# Plasmodium falciparum General transcription factor IIH subunit (PF3D7_1314900)

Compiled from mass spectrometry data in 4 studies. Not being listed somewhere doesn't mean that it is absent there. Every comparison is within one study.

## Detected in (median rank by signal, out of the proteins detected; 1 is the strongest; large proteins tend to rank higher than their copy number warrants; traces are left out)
cultured cells (Plasmodium falciparum with Homo sapiens)	#1700 of 2600 (1 study)
cultured cells	#2400 of 3800 (2 studies, 2100 to 2800)
gametocytes	#2900 of 4300 (1 study)
asexual blood stage (Plasmodium falciparum with Homo sapiens)	#4100 of 5900 (1 study)